== Mus musculus Ugt2b35 (UDP-glucuronosyltransferase) ==

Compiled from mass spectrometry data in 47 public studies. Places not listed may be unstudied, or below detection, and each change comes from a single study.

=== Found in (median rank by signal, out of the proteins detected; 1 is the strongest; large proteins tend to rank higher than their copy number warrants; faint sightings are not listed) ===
- hepatocytes [rank 1000 of 6600 (3 studies, 170 to 1200)]
- reprogrammed hepatocytes [rank 920 of 3800 (1 study)]
- liver [rank 1400 of 5200 (42 studies, middle half 1100 to 1900)]
- hepatoma cells [rank 2500 of 8600 (1 study)]
- intestinal epithelial cells [rank 4300 of 7300 (1 study)]

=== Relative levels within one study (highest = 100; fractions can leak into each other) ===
- liver 100, brain 10, kidney 5
- liver 100, kidney 12, brain 10
- liver 100, stomach 8, large intestine 7

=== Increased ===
- partial hepatectomy vs control — liver of mice — 2× (n=7)

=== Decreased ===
- high-fat diet vs chow diet, both vehicle-treated — ultrapure mitochondria isolated from liver of adult male C57BL/6N mice on a high-fat diet vs ultrapure mitochondria isolated from liver of adult male C57BL/6N mice on a chow diet — 1.7× (n=3)
- high-fat diet vs regular chow diet, 3 months — liver of Ldlr-deficient mice — 1.8× (n=6)
- high-fat diet vs regular chow diet, 6 months — liver of Ldlr-deficient mice — 1.7× (n=6)

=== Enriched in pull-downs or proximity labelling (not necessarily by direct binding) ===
- RACK2 pull-down vs beads without RACK2 — pull-downs with avidin beads from mouse liver lysate — 12× (n=2)

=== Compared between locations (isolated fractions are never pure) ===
- kidney vs liver, ZT4 — Mus musculus nuclear extract — quantified only in Liver ZT4 (n=3)
- kidney vs liver, ZT10 — Mus musculus nuclear extract — quantified only in Liver ZT10 (n=3)
- lobule layer 8 vs lobule layer 1 — hepatocytes sorted by CD73 and E-cadherin from mouse liver — 3.1× lower (n=5)
- liver vs brain — Mus musculus — 10× higher (n=2)
- lung vs liver, ZT7 — Mus musculus nuclear extract — quantified only in Liver ZT7 (n=3)
- lung vs liver, ZT10 — Mus musculus nuclear extract — quantified only in Liver ZT10 (n=3)